== Clostridioides difficile rplJ, Large ribosomal subunit protein uL10 ==

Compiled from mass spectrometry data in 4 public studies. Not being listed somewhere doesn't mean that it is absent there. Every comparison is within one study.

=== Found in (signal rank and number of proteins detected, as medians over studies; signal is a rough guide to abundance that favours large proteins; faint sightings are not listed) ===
cultured cells (Clostridioides difficile with Agathobacter rectalis): no. 49 of 1700 (1 study)
cultured cells: no. 51 of 1600 (3 studies, 37 to 61)
spores: no. 270 of 1100 (1 study)